# Plasmodium falciparum PF3D7_0912400, Alkaline phosphatase, putative [Q8I328]

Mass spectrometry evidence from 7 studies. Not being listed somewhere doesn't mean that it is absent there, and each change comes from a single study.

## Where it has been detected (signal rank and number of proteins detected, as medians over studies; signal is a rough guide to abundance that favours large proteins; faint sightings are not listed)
  gametocytes	no. 52 of 4300 (1 study)
  stage V gametocytes	no. 120 of 2300 (1 study)
  cultured cells	no. 260 of 3500 (3 studies, 160 to 480)
  cultured cells (Plasmodium falciparum with Homo sapiens)	no. 380 of 2500 (1 study)
  asexual blood stage (Plasmodium falciparum with Homo sapiens)	no. 800 of 5900 (1 study)

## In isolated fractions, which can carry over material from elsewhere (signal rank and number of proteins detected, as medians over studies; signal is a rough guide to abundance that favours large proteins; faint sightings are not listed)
  gametocytes, 35-45% sucrose fraction	no. 88 of 1700 (1 study)
  gametocytes, 45-60% sucrose fraction	no. 120 of 1700 (1 study)
  gametocytes, 25-35% sucrose fraction	no. 140 of 1600 (1 study)